Exported protein (BP0612), Bordetella pertussis

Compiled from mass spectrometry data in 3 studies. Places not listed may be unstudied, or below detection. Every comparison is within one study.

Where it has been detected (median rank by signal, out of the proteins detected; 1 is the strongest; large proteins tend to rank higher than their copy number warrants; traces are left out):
* cultured cells	#1400 of 2300 (1 study)

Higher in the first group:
* Bordetella pertussis Tohama I cultured in Steiner-Scholte medium; hfq deletion vs wild type, both in iron-replete medium: quantified only in hfq mutant iron-replete (n=4)
* Bordetella pertussis Tohama I cultured in Steiner-Scholte medium; hfq deletion vs wild type, both in iron-depleted medium: quantified only in hfq mutant iron-depleted (n=4)
* Bordetella pertussis Tohama I bacterial cells grown in Stainer-Scholte medium; JN1 rplN 5'-UTR mutant vs wild type: 1.7× (n=3)